## CELE_Y60A3A.8, DUF38 domain-containing protein in Caenorhabditis elegans

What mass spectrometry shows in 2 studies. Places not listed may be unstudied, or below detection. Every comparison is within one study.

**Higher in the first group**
- whole L1 larvae of Caenorhabditis elegans (wild type N2) | UV-B (60 mJ/cm2, 6 h) vs mock treatment | 13x (n=5)
- whole L1 larvae of Caenorhabditis elegans lin-52(n771) mutants | UV-B (60 mJ/cm2, 6 h) vs mock treatment | 2.6x (n=5)
- whole Caenorhabditis elegans worms | ufd-3 mutant vs wild type | 5.8x (n=3)